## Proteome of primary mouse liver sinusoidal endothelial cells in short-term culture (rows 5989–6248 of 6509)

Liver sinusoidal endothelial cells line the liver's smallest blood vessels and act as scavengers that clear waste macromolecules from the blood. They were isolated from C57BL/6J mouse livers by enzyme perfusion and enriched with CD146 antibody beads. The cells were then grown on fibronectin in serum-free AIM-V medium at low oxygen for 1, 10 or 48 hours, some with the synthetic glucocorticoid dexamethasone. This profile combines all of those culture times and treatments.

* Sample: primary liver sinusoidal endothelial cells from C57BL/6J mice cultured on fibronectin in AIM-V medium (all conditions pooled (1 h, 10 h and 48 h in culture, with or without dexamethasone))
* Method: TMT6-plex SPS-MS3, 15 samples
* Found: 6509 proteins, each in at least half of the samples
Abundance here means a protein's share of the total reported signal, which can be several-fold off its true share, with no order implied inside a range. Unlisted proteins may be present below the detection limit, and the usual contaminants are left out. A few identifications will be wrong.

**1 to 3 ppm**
Aatk (Serine/threonine-protein kinase LMTK1) [Q80YE4]; Abhd2 (Monoacylglycerol lipase ABHD2) [Q9QXM0]; Abhd5 (1-acylglycerol-3-phosphate O-acyltransferase ABHD5) [Q9DBL9]; Ackr2 (Atypical chemokine receptor 2) [O08707]; Acvr1 (Activin receptor type-1) [P37172]; Adam15 (Disintegrin and metalloproteinase domain-containing protein 15) [O88839]; Agpat1 (1-acyl-sn-glycerol-3-phosphate acyltransferase alpha) [O35083]; Agpat2 (1-acyl-sn-glycerol-3-phosphate acyltransferase beta) [Q8K3K7]; Alg3 (Dol-P-Man:Man(5)GlcNAc(2)-PP-Dol alpha-1,3-mannosyltransferase) [Q8K2A8]; Alg6 (Dolichyl pyrophosphate Man9GlcNAc2 alpha-1,3-glucosyltransferase) [Q3TAE8]; Ankrd40 (Ankyrin repeat domain-containing protein 40) [Q5SUE8]; Ap5z1 (AP-5 complex subunit zeta-1) [Q3U829]; Arhgap5 (Rho GTPase-activating protein 5) [P97393]; Arl5b (ADP-ribosylation factor-like protein 5B) [Q9D4P0]; Arl6ip4 (ADP-ribosylation factor-like protein 6-interacting protein 4) [Q9JM93]; Atad2b (ATPase family, AAA domain containing 2B) [E9Q166]; Atf2 (Cyclic AMP-dependent transcription factor ATF-2) [P16951]; Atg2b (Autophagy-related protein 2 homolog B) [Q80XK6].
Atg9a (Autophagy-related protein 9A) [Q68FE2]; Atm (Serine-protein kinase ATM) [Q62388]; Atp9a (Probable phospholipid-transporting ATPase IIA) [O70228]; Atpaf1 (ATP synthase mitochondrial F1 complex assembly factor 1) [Q811I0]; Atpaf2 (ATP synthase mitochondrial F1 complex assembly factor 2) [Q91YY4]; Azi2 (5-azacytidine-induced protein 2) [Q9QYP6]; Brat1 (Integrator complex assembly factor BRAT1) [Q8C3R1]; Brd1 (Bromodomain-containing protein 1) [G5E8P1]; C1galt1 (Glycoprotein-N-acetylgalactosamine 3-beta-galactosyltransferase 1) [Q9JJ06]; C5ar1 (C5a anaphylatoxin chemotactic receptor 1) [P30993]; Casp9 (Caspase-9) [Q8C3Q9]; Ccdc51 (Mitochondrial potassium channel) [Q3URS9]; Ccnl1 (Cyclin-L1) [Q52KE7]; Ccp110 (Centriolar coiled-coil protein of 110 kDa) [Q7TSH4]; Ccrl2 (C-C chemokine receptor-like 2) [O35457]; Ccser2 (Serine-rich coiled-coil domain-containing protein 2) [Q3UHI0]; Celf2 (CUGBP Elav-like family member 2) [Q9Z0H4]; Cep120 (Centrosomal protein of 120 kDa) [Q7TSG1].
Cep350 (Centrosome-associated protein 350) [E9Q309]; Cep97 (Centrosomal protein of 97 kDa) [Q9CZ62]; Cerk (Ceramide kinase) [Q8K4Q7]; Cfap418 (Cilia- and flagella-associated protein 418) [Q3UJP5]; Ciao2a (Cytosolic iron-sulfur assembly component 2A) [Q9DCL2]; Clcn3 (H(+)/Cl(-) exchange transporter 3) [P51791]; Cln3 (Battenin) [Q61124]; Cnot8 (CCR4-NOT transcription complex subunit 8) [Q9D8X5]; Coq8b (Atypical kinase COQ8B, mitochondrial) [Q566J8]; Cox14 (Cytochrome c oxidase assembly protein COX14) [Q8BH51]; Crppa (D-ribitol-5-phosphate cytidylyltransferase) [Q5RJG7]; Csnk1g1 (Casein kinase I isoform gamma-1) [Q8BTH8]; Cxcl16 (C-X-C motif chemokine 16) [Q8BSU2]; Dars2 (Aspartate--tRNA ligase, mitochondrial) [Q8BIP0]; Dck (Deoxycytidine kinase) [P43346]; Dcun1d3 (DCN1-like protein 3) [Q8K0V2]; Ddc (Aromatic-L-amino-acid decarboxylase) [O88533]; Dennd5b (DENN domain-containing protein 5B) [A2RSQ0].
Dicer1 (Endoribonuclease Dicer) [Q8R418]; Dnajc16 (DnaJ homolog subfamily C member 16) [Q80TN4]; Dpf3 (Zinc finger protein DPF3) [P58269]; Dus2 (tRNA-dihydrouridine(20) synthase [NAD(P)+]-like) [Q9D7B1]; Dym (Dymeclin) [Q8CHY3]; Eaf1 (ELL-associated factor 1) [Q9D4C5]; Eapp (E2F-associated phosphoprotein) [Q5BU09]; Ecsit (Evolutionarily conserved signaling intermediate in Toll pathway, mitochondrial) [Q9QZH6]; Eed (Polycomb protein EED) [Q921E6]; Eef1akmt2 (EEF1A lysine methyltransferase 2) [Q9D853]; Ehbp1 (EH domain-binding protein 1) [Q69ZW3]; Ehd2 (EH domain-containing protein 2) [Q8BH64]; Ehmt2 (Histone-lysine N-methyltransferase EHMT2) [Q9Z148]; Elf2 (ETS-related transcription factor Elf-2) [Q9JHC9]; Elmo1 (Engulfment and cell motility protein 1) [Q8BPU7]; Emsy (BRCA2-interacting transcriptional repressor EMSY) [Q8BMB0]; Erf (ETS domain-containing transcription factor ERF) [P70459]; Ess2 (Splicing factor ESS-2 homolog) [O70279].
Evi2b (Protein EVI2B) [Q8VD58]; Faah (Fatty-acid amide hydrolase 1) [O08914]; Fam135a (Protein FAM135A) [Q6NS59]; Fam151b (Protein FAM151B) [D3YUE4]; Fam3a (Protein FAM3A) [Q9D8T0]; Fam8a1 (Family with sequence similarity 8, member A1) [Q3URQ4]; Fbxo28 (F-box only protein 28) [Q8BIG4]; Fbxo38 (F-box only protein 38) [Q8BMI0]; Fbxw17 (F-box and WD-40 domain protein 17) [Q8CFE8]; Fga (Fibrinogen alpha chain) [E9PV24]; Fgd4 (FYVE, RhoGEF and PH domain-containing protein 4) [Q91ZT5]; Fhip1b (FHF complex subunit HOOK-interacting protein 1B) [Q3U2I3]; Fkbp10 (Peptidyl-prolyl cis-trans isomerase FKBP10) [Q61576]; Flt1 (Vascular endothelial growth factor receptor 1) [P35969]; Flvcr1 (Choline/ethanolamine transporter FLVCR1) [B2RXV4]; Fosb (Protein FosB) [P13346]; Fosl1 (Fos-related antigen 1) [P48755]; Gadd45gip1 (Large ribosomal subunit protein mL64) [Q9CR59].
Gemin4 (Gem (Nuclear organelle) associated protein 4) [Q6P6L6]; Gm5431 (Predicted gene 5431) [Q5NCB3]; Gpc4/Gpc6 (Glypican-4) [P51655]; Gpn1 (GPN-loop GTPase 1) [Q8VCE2]; Gpr180 (Integral membrane protein GPR180) [Q8BPS4]; Hat1 (Histone acetyltransferase type B catalytic subunit) [Q8BY71]; Haus5 (HAUS augmin-like complex subunit 5) [Q9D786]; Haus7 (HAUS augmin-like complex subunit 7) [Q8BKT8]; Hdac5 (Histone deacetylase 5) [Q9Z2V6]; Helb (DNA helicase B) [Q6NVF4]; Herc2 (E3 ubiquitin-protein ligase HERC2) [Q4U2R1]; Hps1 (BLOC-3 complex member HPS1) [O08983]; Hycc2 (Hyccin 2) [Q8C729]; Idnk (Probable gluconokinase) [Q8R0J8]; Igkv10-95 (Ig kappa chain V-V region HP 93G7) [P01645]; Ikzf5 (Zinc finger protein Pegasus) [Q8BU00]; Il13ra2 (Interleukin-13 receptor subunit alpha-2) [O88786]; Imp4 (U3 small nucleolar ribonucleoprotein protein IMP4) [Q8VHZ7].
Ipo8 (Importin-8) [Q7TMY7]; Irf1 (Interferon regulatory factor 1) [P15314]; Jak3 (Tyrosine-protein kinase JAK3) [Q62137]; Jam3 (Junctional adhesion molecule C) [Q9D8B7]; Kdm4a (Lysine-specific demethylase 4A) [Q8BW72]; Kdm5a (Lysine-specific demethylase 5A) [Q3UXZ9]; Kdm5c (Lysine-specific demethylase 5C) [P41230]; Keap1 (Kelch-like ECH-associated protein 1) [Q9Z2X8]; Kiaa0319l (Dyslexia-associated protein KIAA0319-like protein) [Q8K135]; Ldlr (Low-density lipoprotein receptor) [P35951]; Lias (Lipoyl synthase, mitochondrial) [Q99M04]; Lig1 (DNA ligase) [Q3U4X8]; Lipo1 (Lipase) [Q3UT41]; Lrrc14 (Leucine-rich repeat-containing protein 14) [Q8VC16]; Lrsam1 (E3 ubiquitin-protein ligase LRSAM1) [Q80ZI6]; Ltf (Lactotransferrin) [P08071]; Maf (Transcription factor Maf) [P54843]; Maged1 (Melanoma-associated antigen D1) [Q9QYH6].
Map3k2 (Mitogen-activated protein kinase kinase kinase 2) [Q61083]; Marco (Macrophage receptor MARCO) [Q60754]; Masp1 (Mannan-binding lectin serine protease 1) [P98064]; Med10 (Mediator of RNA polymerase II transcription subunit 10) [Q9CXU0]; Med12 (Mediator of RNA polymerase II transcription subunit 12) [A2AGH6]; Med22 (Mediator of RNA polymerase II transcription subunit 22) [Q62276]; Mettl1 (tRNA (guanine-N(7)-)-methyltransferase) [Q9Z120]; Mettl2 (tRNA N(3)-cytidine methyltransferase METTL2) [Q8BMK1]; Mex3d/Mex3b/Mex3c (RNA-binding protein MEX3D) [Q3UE17]; Mrpl28 (Large ribosomal subunit protein bL28m) [Q9D1B9]; Mrpl4 (Large ribosomal subunit protein uL4m) [Q9DCU6]; Mtcp1 (Protein p13 MTCP-1) [Q60945]; Naa38 (N-alpha-acetyltransferase 38, NatC auxiliary subunit) [Q9D2U5]; Nbn (Nibrin) [Q9R207]; Ncbp2as2 (Ncbp2 antisense 2 (head to head)) [A0A0J9YTR2]; Ncf4 (Neutrophil cytosol factor 4) [P97369]; Nfix (Nuclear factor 1 X-type) [P70257]; Ngp (Neutrophilic granule protein) [O08692].
Nid2 (Nidogen-2) [O88322]; Nktr (NK-tumor recognition protein) [P30415]; Nmnat1 (Nicotinamide/nicotinic acid mononucleotide adenylyltransferase 1) [Q9EPA7]; Nol7 (U3 small nucleolar RNA-associated protein NOL7) [Q9D7Z3]; Nop10 (H/ACA ribonucleoprotein complex subunit 3) [Q9CQS2]; Nos2 (Nitric oxide synthase, inducible) [P29477]; Notch4 (Neurogenic locus notch homolog protein 4) [P31695]; Nsmaf (Protein FAN) [O35242]; Oard1 (ADP-ribose glycohydrolase OARD1) [Q8R5F3]; Osbpl7 (Oxysterol-binding protein) [A2A716]; Ostm1 (Osteopetrosis-associated transmembrane protein 1) [Q8BGT0]; Oxsm (3-oxoacyl-[acyl-carrier-protein] synthase, mitochondrial) [Q9D404]; Pbxip1 (Pre-B-cell leukemia transcription factor-interacting protein 1) [Q3TVI8]; Pcdhgb2 (Protocadherin gamma B2) [Q91XX7]; Pex1 (Peroxisomal ATPase PEX1) [Q5BL07]; Pgap1 (GPI inositol-deacylase) [Q3UUQ7]; Pgpep1 (Pyroglutamyl-peptidase 1) [Q9ESW8]; Phf10 (PHD finger protein 10) [Q9D8M7].
Phf12 (PHD finger protein 12) [Q5SPL2]; Pias2 (E3 SUMO-protein ligase PIAS2) [Q8C5D8]; Pias4 (E3 SUMO-protein ligase PIAS4) [Q9JM05]; Pithd1 (PITH domain-containing protein 1) [Q8BWR2]; Plekhm2 (Pleckstrin homology domain-containing family M member 2) [Q80TQ5]; Pltp (Phospholipid transfer protein) [P55065]; Pnkd (Paroxysmal nonkinesiogenic dyskinesia) [A0A0R4J1J1]; Polk (DNA polymerase kappa) [Q9QUG2]; Polr1d (DNA-directed RNA polymerases I and III subunit RPAC2) [P97304]; Polr2l (DNA-directed RNA polymerases I, II, and III subunit RPABC5) [P62876]; Polr3a (DNA-directed RNA polymerase) [B2RXC6]; Ppcdc (Phosphopantothenoylcysteine decarboxylase) [Q8BZB2]; Ppp1r9a (Protein phosphatase 1, regulatory subunit 9A) [Q3UXW4]; Ppp3cb (Serine/threonine-protein phosphatase 2B catalytic subunit beta isoform) [P48453]; Psd3 (PH and SEC7 domain-containing protein 3) [Q2PFD7]; Psen1 (Presenilin-1) [P49769]; Psen2 (Presenilin-2) [Q61144]; Ptdss2 (Phosphatidylserine synthase 2) [Q9Z1X2].
Q3U6N9 (UPF0488 protein C8orf33 homolog); Q922M7 (Ashwin); Rab24 (Ras-related protein Rab-24) [P35290]; Rabl3 (Rab-like protein 3) [Q9D4V7]; Rc3h1 (Roquin-1) [Q4VGL6]; Rcor3 (REST corepressor 3) [Q6PGA0]; Rfc1 (Replication factor C subunit 1) [P35601]; Ring1 (E3 ubiquitin-protein ligase RING1) [O35730]; Rit1 (GTP-binding protein Rit1) [P70426]; Rnf121 (E3 ubiquitin ligase Rnf121) [Q8R1Z9]; Robo1 (Roundabout homolog 1) [O89026]; Rpl7l1 (Large ribosomal subunit protein uL30-like 1) [Q9D8M4]; Rpusd2 (Pseudouridylate synthase RPUSD2) [Q149F1]; Rreb1 (Ras-responsive element-binding protein 1) [Q3UH06]; Rrp8 (Ribosomal RNA-processing protein 8) [Q9DB85]; Rsbn1 (Lysine-specific demethylase 9) [Q80T69]; Rspry1 (RING finger and SPRY domain-containing protein 1) [Q8BVR6]; Samd4a (Protein Smaug homolog 1) [Q8CBY1].
Sap30 (Histone deacetylase complex subunit SAP30) [O88574]; Sat2 (Thialysine N-epsilon-acetyltransferase) [Q6P8J2]; Septin6 (Septin-6) [Q9R1T4]; Setdb2 (Histone-lysine N-methyltransferase SETDB2) [Q8C267]; Sipa1l3 (Signal-induced proliferation-associated 1-like protein 3) [G3X9J0]; Slc12a2 (Solute carrier family 12 member 2) [P55012]; Slc4a7 (Anion exchange protein) [A0A286YCS4]; Slco4a1 (Solute carrier organic anion transporter family member 4A1) [Q8K078]; Slfn9 (Schlafen family member 9) [B1ARD6]; Smyd3 (Histone-lysine N-methyltransferase SMYD3) [Q9CWR2]; Spata6 (Spermatogenesis-associated protein 6) [Q3U6K5]; Spen (Msx2-interacting protein) [Q62504]; Sppl2b (Signal peptide peptidase-like 2B) [Q3TD49]; Spty2d1 (Protein SPT2 homolog) [Q68FG3]; Stk16 (Serine/threonine-protein kinase 16) [O88697]; Stk17b (Serine/threonine-protein kinase 17B) [Q8BG48]; Suds3 (Sin3 histone deacetylase corepressor complex component SDS3) [Q8BR65]; Sult1a1 (Sulfotransferase) [Q91W19].
Supt4h1b/Supt4h1a (Transcription elongation factor SPT4-B) [Q9Z199]; Surf6 (Surfeit locus protein 6) [P70279]; Svbp (Small vasohibin-binding protein) [Q99LQ4]; Taf2 (Transcription initiation factor TFIID subunit 2) [Q8C176]; Tbc1d7 (TBC1 domain family member 7) [Q9D0K0]; Tbl1xr1 (F-box-like/WD repeat-containing protein TBL1XR1) [Q8BHJ5]; Tcp11l2 (T-complex protein 11-like protein 2) [Q8K1H7]; Thada (tRNA (32-2'-O)-methyltransferase regulator THADA) [A8C756]; Tia1 (Cytotoxic granule associated RNA binding protein TIA1) [P52912]; Tifa (TRAF-interacting protein with FHA domain-containing protein A) [Q793I8]; Timd4 (T-cell immunoglobulin and mucin domain-containing protein 4) [Q6U7R4]; Tle3 (Transducin-like enhancer protein 3) [Q08122]; Tm7sf2 (Delta(14)-sterol reductase TM7SF2) [Q71KT5]; Tmem120a (Transmembrane protein 120A) [Q8C1E7]; Tmem128 (Transmembrane protein 128) [Q9CZB9]; Tmem184b (Transmembrane protein 184B) [Q8BG09]; Tnfsf10 (Tumor necrosis factor ligand superfamily member 10) [P50592]; Trappc2 (Trafficking protein particle complex subunit 2) [Q9CQP2].
Trim30d (Tripartite motif-containing 30D) [E9PWL0]; Trmt61a (tRNA (adenine(58)-N(1))-methyltransferase catalytic subunit TRMT61A) [Q80XC2]; Tsen54 (tRNA-splicing endonuclease subunit Sen54) [Q8C2A2]; Ttf2 (Transcription termination factor 2) [Q5NC05]; Ttl (Tubulin--tyrosine ligase) [P38585]; Tubgcp4 (Gamma-tubulin complex component 4) [Q9D4F8]; Txlng (Gamma-taxilin) [Q8BHN1]; Tyw5 (tRNA wybutosine-synthesizing protein 5) [A2RSX7]; Uevld (Ubiquitin-conjugating enzyme E2 variant 3) [Q3U1V6]; Unkl (Putative E3 ubiquitin-protein ligase UNKL) [Q5FWH2]; Usf2 (Upstream stimulatory factor 2) [Q64705]; Usp32 (Ubiquitin carboxyl-terminal hydrolase 32) [F8VPZ3]; Vamp2 (Vesicle-associated membrane protein 2) [P63044]; Vav2 (Guanine nucleotide exchange factor VAV2) [Q60992]; Vcf1 (VCP nuclear cofactor family member 1) [A2A6P4]; Vma12 (Vacuolar ATPase assembly protein VMA12) [Q5SYH2]; Whamm (WASP homolog-associated protein with actin, membranes and microtubules) [Q571B6]; Yipf6 (Protein YIPF6) [Q8BR70].
Zbtb2 (Zinc finger and BTB domain containing 2) [Q3V3W4]; Zcchc17 (Zinc finger CCHC domain-containing protein 17) [Q9ESX4]; Zfp37 (Zinc finger protein 37) [P17141]; Zfyve19 (Abscission/NoCut checkpoint regulator) [Q9DAZ9]; Zmym2 (Zinc finger MYM-type protein 2) [Q9CU65]; Znf740 (Zinc finger protein 740) [Q6NZQ6]; Zng1 (Zinc-regulated GTPase metalloprotein activator 1) [Q8VEH6]; Znrf1 (E3 ubiquitin-protein ligase ZNRF1) [Q91V17].